# Proteins of a crude synaptic vesicle fraction from 1-month-old wild-type mouse brain (rows 1–260 of 3124)

Crude synaptic vesicles were isolated from the brains of young wild-type mice and their proteins were quantified with isobaric tags. A crude vesicle preparation enriches nerve-terminal membranes, but it also carries plasma membrane, mitochondria, cytoskeleton and myelin fragments that sediment alongside the vesicles.

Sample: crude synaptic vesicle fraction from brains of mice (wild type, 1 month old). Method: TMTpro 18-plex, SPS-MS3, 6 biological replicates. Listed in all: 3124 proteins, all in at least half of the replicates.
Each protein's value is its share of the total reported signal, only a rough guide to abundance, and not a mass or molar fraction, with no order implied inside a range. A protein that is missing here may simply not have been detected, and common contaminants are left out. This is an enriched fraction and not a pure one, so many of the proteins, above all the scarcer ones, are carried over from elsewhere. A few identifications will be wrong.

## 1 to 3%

| gene | protein | annotated in |
| --- | --- | --- |
| Atp1a2 | Sodium/potassium-transporting ATPase subunit alpha-2 | membrane and cell membrane |
| Atp1a3 | Sodium/potassium-transporting ATPase subunit alpha-3 | cell membrane |
| Sptan1 | Spectrin alpha chain, non-erythrocytic 1 | cytoplasm and cytoskeleton |

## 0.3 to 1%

| gene | description | annotated in |
| --- | --- | --- |
| Aldoa | Fructose-bisphosphate aldolase A | cytoplasm and myofibril |
| Ank2 | Ankyrin-2 | cytoplasm and cytoskeleton |
| Ap2b1 | AP-2 complex subunit beta | cell membrane and membrane |
| Atp1a1 | Sodium/potassium-transporting ATPase subunit alpha-1 | cell membrane and basolateral cell membrane |
| Atp2b2 | Plasma membrane calcium-transporting ATPase 2 | cell membrane and apical cell membrane |
| Atp5f1a | ATP synthase F(1) complex subunit alpha, mitochondrial | mitochondrion and cell membrane |
| Atp5f1b | ATP synthase F(1) complex catalytic subunit beta, mitochondrial | mitochondrion |
| Atp6v1a | V-type proton ATPase catalytic subunit A | cytoplasm and cytosol |
| Camk2a | Calcium/calmodulin-dependent protein kinase type II subunit alpha | cytoplasm and synapse |
| Ckb | Creatine kinase B-type | cytoplasm and cytosol |
| Cltc | Clathrin heavy chain 1 | cytoplasmic vesicle membrane and membrane |
| Cnp | 2',3'-cyclic-nucleotide 3'-phosphodiesterase | membrane and melanosome |
| Cntn1 | Contactin-1 | cell membrane |
| Dnm1 | Dynamin-1 | cell membrane and membrane |
| Dpysl2 | Dihydropyrimidinase-related protein 2 | cytoplasm and cytosol |
| Dync1h1 | Cytoplasmic dynein 1 heavy chain 1 | cytoplasm and cytoskeleton |
| Eno1 | Alpha-enolase | cytoplasm and cell membrane |
| Gapdh | Glyceraldehyde-3-phosphate dehydrogenase | cytoplasm and cytosol |
| Gdi1 | Rab GDP dissociation inhibitor alpha | cytoplasm and Golgi |
| Hk1 | Hexokinase-1 | mitochondrion and cytoplasm |
| Hspd1 | 60 kDa heat shock protein, mitochondrial | mitochondrion |
| Map1b | Microtubule-associated protein 1B | cytoplasm and cytoskeleton |
| Map2 | Microtubule-associated protein 2 | cytoplasm and cytoskeleton |
| Mdh2 | Malate dehydrogenase, mitochondrial | mitochondrion |
| Ncam1 | Neural cell adhesion molecule 1 | cell membrane |
| Nsf | Vesicle-fusing ATPase | cytoplasm |
| Oxct1 | Succinyl-CoA:3-ketoacid coenzyme A transferase 1, mitochondrial | mitochondrion |
| Pkm | Pyruvate kinase PKM | cytoplasm and nucleus |
| Slc1a2 | Excitatory amino acid transporter 2 | cell membrane |
| Slc25a4 | ADP/ATP translocase 1 | mitochondrion and membrane |
| Slc25a5 | ADP/ATP translocase 2 | mitochondrion and membrane |
| Sptbn1 | Spectrin beta chain, non-erythrocytic 1 | cytoplasm and cytoskeleton |
| Syn1 | Synapsin-1 | synapse and Golgi |
| Syt1 | Synaptotagmin-1 | cytoplasmic vesicle and secretory vesicle membrane |
| Vdac1 | Non-selective voltage-gated ion channel VDAC1 | mitochondrion and cell membrane |
| Vdac3 | Non-selective voltage-gated ion channel VDAC3 | mitochondrion and membrane |

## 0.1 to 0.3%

| symbol | name | annotated in |
| --- | --- | --- |
| Abat | 4-aminobutyrate aminotransferase, mitochondrial | mitochondrion |
| Acat1 | Acetyl-CoA acetyltransferase, mitochondrial | mitochondrion |
| Acly | ATP-citrate synthase | cytoplasm and cytosol |
| Aco2 | Aconitate hydratase, mitochondrial | mitochondrion |
| Acsbg1 | Long-chain-fatty-acid--CoA ligase ACSBG1 | cytoplasm and cytoplasmic vesicle |
| Acsl6 | Long-chain-fatty-acid--CoA ligase 6 | mitochondrion and peroxisome |
| Actn1 | Alpha-actinin-1 | cytoplasm and cytoskeleton |
| Actr3 | Actin-related protein 3 | cytoplasm and cytoskeleton |
| Aldh1l1 | Cytosolic 10-formyltetrahydrofolate dehydrogenase | cytoplasm and cytosol |
| Aldh5a1 | Succinate-semialdehyde dehydrogenase, mitochondrial | mitochondrion |
| Aldoc | Fructose-bisphosphate aldolase C |  |
| Amph | Amphiphysin | cytoplasmic vesicle and secretory vesicle |
| Anxa6 | Annexin A6 | cytoplasm and melanosome |
| Ap2a1 | AP-2 complex subunit alpha-1 | cell membrane and membrane |
| Ap2a2 | AP-2 complex subunit alpha-2 | cell membrane and membrane |
| Atp1b1 | Sodium/potassium-transporting ATPase subunit beta-1 | cell membrane and apical cell membrane |
| Atp2a2 | Sarcoplasmic/endoplasmic reticulum calcium ATPase 2 | endoplasmic reticulum and sarcoplasmic reticulum membrane |
| Atp2b1 | Plasma membrane calcium-transporting ATPase 1 | cell membrane and basolateral cell membrane |
| Atp5f1c | ATP synthase F(1) complex subunit gamma, mitochondrial | mitochondrion |
| Atp5pb | ATP synthase peripheral stalk subunit b, mitochondrial | mitochondrion |
| Atp5pd | ATP synthase peripheral stalk subunit d, mitochondrial | mitochondrion |
| Atp5po | ATP synthase peripheral stalk subunit OSCP, mitochondrial | mitochondrion |
| Atp6v0a1 | V-type proton ATPase 116 kDa subunit a 1 | cytoplasmic vesicle and clathrin-coated vesicle membrane |
| Atp6v0d1 | V-type proton ATPase subunit d 1 | membrane and lysosome |
| Atp6v1b2 | V-type proton ATPase subunit B, brain isoform | apical cell membrane and melanosome |
| Atp6v1c1 | V-type proton ATPase subunit C 1 | cytoplasmic vesicle and secretory vesicle |
| Atp6v1e1 | V-type proton ATPase subunit E 1 | apical cell membrane and cytoplasmic vesicle |
| Atp6v1h | V-type proton ATPase subunit H | cytoplasmic vesicle and clathrin-coated vesicle membrane |
| Baiap2 | BAR/IMD domain-containing adapter protein 2 | cytoplasm and membrane |
| Basp1 | Brain acid soluble protein 1 | cell membrane and cell projection |
| Bsn | Protein bassoon | cytoplasm and presynaptic active zone |
| Cadps | Calcium-dependent secretion activator 1 | synapse and cytoplasmic vesicle |
| Calb1 | Calbindin |  |
| Calb2 | Calretinin | synapse and cell projection |
| Calr | Calreticulin | endoplasmic reticulum and cytoplasm |
| Camk2b | Calcium/calmodulin-dependent protein kinase type II subunit beta | cytoplasm and cytoskeleton |
| Cand1 | Cullin-associated NEDD8-dissociated protein 1 | cytoplasm and nucleus |
| Canx | Calnexin | endoplasmic reticulum and mitochondrion |
| Cfl1 | Cofilin-1 | nucleus and cytoplasm |
| Ckap5 | Cytoskeleton-associated protein 5 | cytoplasm and cytoskeleton |
| Ckmt1 | Creatine kinase U-type, mitochondrial | mitochondrion |
| Crmp1 | Dihydropyrimidinase-related protein 1 | cytoplasm and cytoskeleton |
| Cs | Citrate synthase, mitochondrial | mitochondrion |
| Ctnna2 | Catenin alpha-2 | cell membrane and cytoplasm |
| Ctnnb1 | Catenin beta-1 | cytoplasm and nucleus |
| Cycs | Cytochrome c, somatic | mitochondrion |
| Cyfip2 | Cytoplasmic FMR1-interacting protein 2 | cytoplasm and nucleus |
| Dlat | Dihydrolipoyllysine-residue acetyltransferase component of pyruvate dehydrogenase complex, mitochondrial | mitochondrion |
| Dmxl2 | DmX-like protein 2 | cytoplasmic vesicle and secretory vesicle |
| Dnm1l | Dynamin-1-like protein | cytoplasm and cytosol |
| Dpp6 | A-type potassium channel modulatory protein DPP6 | cell membrane |
| Dpysl3 | Dihydropyrimidinase-related protein 3 | cytoplasm and cell projection |
| Dpysl5 | Dihydropyrimidinase-related protein 5 | cytoplasm |
| Dstn | Destrin |  |
| Eef1a1 | Elongation factor 1-alpha 1 | cytoplasm and nucleus |
| Eef2 | Elongation factor 2 | cytoplasm and nucleus |
| Eno2 | Gamma-enolase | cytoplasm and cell membrane |
| Epb41l3 | Band 4.1-like protein 3 | cytoplasm and cytoskeleton |
| Fasn | Fatty acid synthase | cytoplasm and melanosome |
| Fh | Fumarate hydratase, mitochondrial | mitochondrion and cytoplasm |
| Gap43 | Neuromodulin | cell membrane and cell projection |
| Gdi2 | Rab GDP dissociation inhibitor beta | cytoplasm and membrane |
| Gls | Glutaminase kidney isoform, mitochondrial | mitochondrion and cytoplasm |
| Glud1 | Glutamate dehydrogenase 1, mitochondrial | mitochondrion and endoplasmic reticulum |
| Glul | Glutamine synthetase | cytoplasm and cytosol |
| Gna11 | Guanine nucleotide-binding protein subunit alpha-11 | cell membrane and cytoplasm |
| Gnai2 | Guanine nucleotide-binding protein G(i) subunit alpha-2 | cytoplasm and cytoskeleton |
| Gnao1 | Guanine nucleotide-binding protein G(o) subunit alpha | cell membrane and membrane |
| Got2 | Aspartate aminotransferase, mitochondrial | mitochondrion and cell membrane |
| Gpd2 | Glycerol-3-phosphate dehydrogenase, mitochondrial | mitochondrion |
| Gpi | Glucose-6-phosphate isomerase | cytoplasm and secreted |
| Gria2 | Glutamate receptor 2 | cell membrane and postsynaptic cell membrane |
| Hadha | Trifunctional enzyme subunit alpha, mitochondrial | mitochondrion |
| Hbb-b1 | Hemoglobin subunit beta-1 |  |
| Hsp90aa1 | Heat shock protein HSP 90-alpha | nucleus and cytoplasm |
| Hsp90ab1 | Heat shock protein HSP 90-beta | cytoplasm and melanosome |
| Hsp90b1 | Endoplasmin | endoplasmic reticulum and sarcoplasmic reticulum lumen |
| Hspa12a | Heat shock 70 kDa protein 12A | cytoplasm and nucleus |
| Hspa4 | Heat shock 70 kDa protein 4 | cytoplasm |
| Hspa5 | Endoplasmic reticulum chaperone BiP | endoplasmic reticulum and melanosome |
| Hspa9 | Stress-70 protein, mitochondrial | mitochondrion and nucleus |
| Hsph1 | Heat shock protein 105 kDa | cytoplasm and nucleus |
| Idh3a | Isocitrate dehydrogenase [NAD] subunit alpha, mitochondrial | mitochondrion |
| Immt | MICOS complex subunit Mic60 | mitochondrion |
| Itpr1 | Inositol 1,4,5-trisphosphate-gated calcium channel ITPR1 | endoplasmic reticulum and cytoplasmic vesicle |
| L1cam | Neural cell adhesion molecule L1 | cell membrane and cell projection |
| Ldha | L-lactate dehydrogenase A chain | cytoplasm |
| Ldhb | L-lactate dehydrogenase B chain | cytoplasm and mitochondrion |
| Letm1 | Mitochondrial proton/calcium exchanger protein | mitochondrion |
| Macf1 | Microtubule-actin cross-linking factor 1, isoforms 1/2/3/4 | cytoplasm and cytoskeleton |
| Map1a | Microtubule-associated protein 1A | cytoplasm and cytoskeleton |
| Map6 | Microtubule-associated protein 6 | cytoplasm and cytoskeleton |
| Mapt | Microtubule-associated protein tau | cytoplasm and cytosol |
| Marcks | Myristoylated alanine-rich C-kinase substrate | cell membrane and cytoplasm |
| Mbp | Myelin basic protein | myelin membrane and cytoplasm |
| Mdh1 | Malate dehydrogenase, cytoplasmic | cytoplasm and cytosol |
| Me1 | NADP-dependent malic enzyme | cytoplasm |
| Mtco2 | Cytochrome c oxidase subunit 2 | mitochondrion |
| Myh10 | Myosin-10 | cell projection and lamellipodium |
| Myo5a | Unconventional myosin-Va |  |
| Nckap1 | Nck-associated protein 1 | cell membrane and cell projection |
| Ndrg2 | Protein NDRG2 | cytoplasm and perinuclear region |
| Ndufa10 | NADH dehydrogenase [ubiquinone] 1 alpha subcomplex subunit 10, mitochondrial | mitochondrion |
| Ndufa9 | NADH dehydrogenase [ubiquinone] 1 alpha subcomplex subunit 9, mitochondrial | mitochondrion |
| Ndufs1 | NADH-ubiquinone oxidoreductase 75 kDa subunit, mitochondrial | mitochondrion |
| Ndufs2 | NADH dehydrogenase [ubiquinone] iron-sulfur protein 2, mitochondrial | mitochondrion |
| Ntm | Neurotrimin | cell membrane |
| Ogdh | 2-oxoglutarate dehydrogenase complex component E1 | mitochondrion and nucleus |
| Opa1 | Dynamin-like GTPase OPA1, mitochondrial | mitochondrion |
| P4hb | Protein disulfide-isomerase | endoplasmic reticulum and melanosome |
| Palm | Paralemmin-1 | cell membrane and cell projection |
| Pclo | Protein piccolo | presynaptic active zone |
| Pdhb | Pyruvate dehydrogenase E1 component subunit beta, mitochondrial | mitochondrion |
| Pdia3 | Protein disulfide-isomerase A3 | endoplasmic reticulum and melanosome |
| Pfkm | ATP-dependent 6-phosphofructokinase, muscle type | cytoplasm and cell projection |
| Pgk1 | Phosphoglycerate kinase 1 | cytoplasm and cytosol |
| Pi4ka | Phosphatidylinositol 4-kinase alpha | cytoplasm and cell membrane |
| Plcb1 | 1-phosphatidylinositol 4,5-bisphosphate phosphodiesterase beta-1 | nucleus and cytoplasm |
| Plec | Plectin | cytoplasm and cytoskeleton |
| Ppia | Peptidyl-prolyl cis-trans isomerase A | cytoplasm and secreted |
| Ppib | Peptidyl-prolyl cis-trans isomerase B | endoplasmic reticulum and melanosome |
| Ppp3ca | Protein phosphatase 3 catalytic subunit alpha | cytoplasm and cell membrane |
| Prdx3 | Thioredoxin-dependent peroxide reductase, mitochondrial | mitochondrion and cytoplasm |
| Prdx5 | Peroxiredoxin-5, mitochondrial | mitochondrion and cytoplasm |
| Prdx6 | Peroxiredoxin-6 | cytoplasm and lysosome |
| Prkcb | Protein kinase C beta type | cytoplasm and nucleus |
| Prkcg | Protein kinase C gamma type | cytoplasm and perinuclear region |
| Pygb | Glycogen phosphorylase, brain form |  |
| Pygm | Glycogen phosphorylase, muscle form |  |
| Rab3a | Ras-related protein Rab-3A | cytoplasm and cytosol |
| Rab3c | Ras-related protein Rab-3C | cell membrane |
| Rap1gds1 | Rap1 GTPase-GDP dissociation stimulator 1 | cytoplasm and cytosol |
| Rtn1 | Reticulon-1 | endoplasmic reticulum and Golgi |
| Rtn3 | Reticulon-3 | endoplasmic reticulum and Golgi |
| Rtn4 | Reticulon-4 | endoplasmic reticulum and cell membrane |
| Scn2a | Sodium channel protein type 2 subunit alpha | cell membrane |
| Sdha | Succinate dehydrogenase [ubiquinone] flavoprotein subunit, mitochondrial | mitochondrion |
| Septin3 | Neuronal-specific septin-3 | cytoplasm and cytoskeleton |
| Septin5 | Septin-5 | cytoplasm and cytoskeleton |
| Septin7 | Septin-7 | cytoplasm and chromosome |
| Sh3gl2 | Endophilin-A1 | cytoplasm and membrane |
| Sirt2 | NAD-dependent protein deacetylase sirtuin-2 | nucleus and cytoplasm |
| Slc12a5 | Solute carrier family 12 member 5 | cell membrane and cell projection |
| Slc17a7 | Vesicular glutamate transporter 1 | cytoplasmic vesicle and secretory vesicle |
| Slc1a3 | Excitatory amino acid transporter 1 | cell membrane |
| Slc25a12 | Electrogenic aspartate/glutamate antiporter SLC25A12, mitochondrial | mitochondrion |
| Slc25a3 | Solute carrier family 25 member 3 | mitochondrion |
| Slc3a2 | Amino acid transporter heavy chain SLC3A2 | apical cell membrane and cell membrane |
| Slc4a4 | Electrogenic sodium bicarbonate cotransporter 1 | basolateral cell membrane and cell membrane |
| Slc8a2 | Sodium/calcium exchanger 2 | cell membrane and basolateral cell membrane |
| Snap91 | Clathrin coat assembly protein AP180 | cell membrane and membrane |
| Srcin1 | SRC kinase signaling inhibitor 1 | cytoplasm and cytoskeleton |
| Stx1a | Syntaxin-1A | cytoplasmic vesicle and secretory vesicle |
| Sucla2 | Succinate--CoA ligase [ADP-forming] subunit beta, mitochondrial | mitochondrion |
| Sv2a | Synaptic vesicle glycoprotein 2A | presynapse and cytoplasmic vesicle |
| Syn2 | Synapsin-2 | synapse |
| Synj1 | Synaptojanin-1 | cytoplasm and perinuclear region |
| Syp | Synaptophysin | cytoplasmic vesicle and secretory vesicle |
| Tkt | Transketolase |  |
| Tomm70 | Mitochondrial import receptor subunit TOM70 | mitochondrion |
| Tpi1 | Triosephosphate isomerase | cytoplasm |
| Tufm | Elongation factor Tu, mitochondrial | mitochondrion |
| Uba1 | Ubiquitin-like modifier-activating enzyme 1 | cytoplasm and mitochondrion |
| Uqcrc1 | Cytochrome b-c1 complex subunit 1, mitochondrial | mitochondrion |
| Uqcrc2 | Cytochrome b-c1 complex subunit 2, mitochondrial | mitochondrion |
| Vdac2 | Non-selective voltage-gated ion channel VDAC2 | mitochondrion and membrane |
| Vps35 | Vacuolar protein sorting-associated protein 35 | cytoplasm and membrane |
| Wdr7 | WD repeat-containing protein 7 |  |
| Ywhaz | 14-3-3 protein zeta/delta | cytoplasm and melanosome |

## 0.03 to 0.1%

| gene | protein name | annotated in |
| --- | --- | --- |
| Aak1 | AP2-associated protein kinase 1 | cell membrane and membrane |
| Acot9 | Acyl-coenzyme A thioesterase 9, mitochondrial | mitochondrion |
| Aldh2 | Aldehyde dehydrogenase, mitochondrial | mitochondrion |
| Anxa5 | Annexin A5 |  |
| Ap1b1 | AP-1 complex subunit beta-1 | cytoplasmic vesicle and clathrin-coated vesicle membrane |
| Arpc2 | Actin-related protein 2/3 complex subunit 2 | cytoplasm and cytoskeleton |
| Atp8a1 | Phospholipid-transporting ATPase IA | cytoplasmic vesicle and secretory vesicle |
| Bin1 | Myc box-dependent-interacting protein 1 | nucleus and cytoplasm |
| Cacna2d1 | Voltage-dependent calcium channel subunit alpha-2/delta-1 | membrane and cell membrane |
| Camkv | CaM kinase-like vesicle-associated protein | cell membrane and cytoplasmic vesicle membrane |
| Cct3 | T-complex protein 1 subunit gamma | cytoplasm |
| Cct6a | T-complex protein 1 subunit zeta | cytoplasm |
| Cyrib | CYFIP-related Rac1 interactor B | membrane and mitochondrion |
| Dld | Dihydrolipoyl dehydrogenase, mitochondrial | mitochondrion and nucleus |
| Dlg2 | Disks large homolog 2 | cell membrane and postsynaptic density |
| Erc2 | ERC protein 2 | cytoplasm and synapse |
| Got1 | Aspartate aminotransferase, cytoplasmic | cytoplasm |
| Gpm6b | Neuronal membrane glycoprotein M6-b | membrane and cell membrane |
| Grin2b | Glutamate receptor ionotropic, NMDA 2B | cell membrane and postsynaptic cell membrane |
| Gstp1 | Glutathione S-transferase P 1 | cytoplasm and mitochondrion |
| Hpcal4 | Hippocalcin-like protein 4 |  |
| Iars2 | Isoleucine--tRNA ligase, mitochondrial | mitochondrion |
| Lrp1 | Prolow-density lipoprotein receptor-related protein 1 | cell membrane and membrane |
| Lsamp | Limbic system-associated membrane protein | cell membrane |
| Ncam2 | Neural cell adhesion molecule 2 | cell membrane |
| Ncdn | Neurochondrin | cytoplasm and cytosol |
| Nefm | Neurofilament medium polypeptide | cytoplasm and cytoskeleton |
| Nme1 | Nucleoside diphosphate kinase A | cytoplasm and nucleus |
| Npepps | Puromycin-sensitive aminopeptidase | cytoplasm and cytosol |
| Nrcam | Neuronal cell adhesion molecule | cell membrane and cell projection |
| Nrxn3 | Neurexin-3 | presynaptic cell membrane |
| Pacsin1 | Protein kinase C and casein kinase substrate in neurons protein 1 | cytoplasm and cell projection |
| Pc | Pyruvate carboxylase, mitochondrial | mitochondrion |
| Pebp1 | Phosphatidylethanolamine-binding protein 1 | cytoplasm |
| Pfkp | ATP-dependent 6-phosphofructokinase, platelet type | cytoplasm |
| Phb1 | Prohibitin 1 | mitochondrion and nucleus |
| Prdx1 | Peroxiredoxin-1 | cytoplasm |
| Prdx2 | Peroxiredoxin-2 | cytoplasm |
| Prkacb | cAMP-dependent protein kinase catalytic subunit beta | cytoplasm and cell membrane |
| Prkar2b | cAMP-dependent protein kinase type II-beta regulatory subunit | cytoplasm and cell membrane |
| Rab2a | Ras-related protein Rab-2A | endoplasmic reticulum and melanosome |
| Rph3a | Rabphilin-3A | cytoplasmic vesicle and secretory vesicle |
| Rps2 | Small ribosomal subunit protein uS5 | cytoplasm and nucleus |
| Septin11 | Septin-11 | cytoplasm and cytoskeleton |
| Sfxn3 | Sideroflexin-3 | mitochondrion |
| Slc8a1 | Sodium/calcium exchanger 1 | cell membrane |
| Sod2 | Superoxide dismutase [Mn], mitochondrial | mitochondrion |
| Stip1 | Stress-induced-phosphoprotein 1 | cytoplasm and nucleus |
| Tln2 | Talin-2 | cytoplasm and cell junction |
| Tnr | Tenascin-R | secreted and extracellular space |
| Uchl1 | Ubiquitin carboxyl-terminal hydrolase isozyme L1 | cytoplasm and endoplasmic reticulum |
| Ywhah | 14-3-3 protein eta | cytoplasm |

The most abundant rows include vesicle and recycling machinery such as synaptotagmin-1, synapsin-1, clathrin heavy chain, dynamin-1, NSF and V-ATPase subunits. They sit alongside Na+/K+-ATPase alpha subunits, spectrins, glycolytic enzymes and mitochondrial ATP synthase, which points to a crude fraction and not purified vesicles. Myelin proteins (CNP, MBP) also co-purify.